**At1g22430 – Alcohol dehydrogenase-like 1 in Arabidopsis thaliana**

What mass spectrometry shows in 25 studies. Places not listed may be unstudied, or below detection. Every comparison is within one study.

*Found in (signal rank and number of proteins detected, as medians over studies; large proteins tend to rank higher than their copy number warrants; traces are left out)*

• seed	#750 of 7800 (1 study)
• shoot	#1700 of 5200 (4 studies, 1500 to 2000)
• dry seed	#1400 of 2800 (1 study)
• leaf	#1600 of 3000 (2 studies, 1100 to 2000)
• seedling	#2000 of 4600 (12 studies, middle half 1600 to 2500)
• seedling (Arabidopsis thaliana with Actinacidiphila bryophytorum)	#1600 of 2400 (1 study)
• whole plant	#2500 of 4600 (5 studies, 1700 to 4300)

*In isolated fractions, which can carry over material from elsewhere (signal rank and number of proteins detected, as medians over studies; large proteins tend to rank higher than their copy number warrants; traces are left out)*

• seed, polysomes	#1200 of 5300 (1 study)
• seed, monosomes	#1400 of 6300 (1 study)

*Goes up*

• Cvi-0 vs Col-0, imbibed seeds, monosomal fraction, in seeds of Arabidopsis thaliana accession Cvi-0 vs seeds of Arabidopsis thaliana accession Col-0: 2.7x (n=3)

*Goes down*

• lincomycin vs untreated, in Col-0, in 6-day-old Arabidopsis thaliana Col-0 seedlings: 5.1x (n=3)
• nitrogen starvation vs control with nitrogen, in Arabidopsis thaliana Col-0 plants: 2.1x (n=4)
• nitrogen starvation vs control with nitrogen, in atg5 knockout, in Arabidopsis thaliana plants: 1.7x (n=4)
• nitrogen starvation vs control with nitrogen, in atg7 knockout, in Arabidopsis thaliana plants: 1.6x (n=4)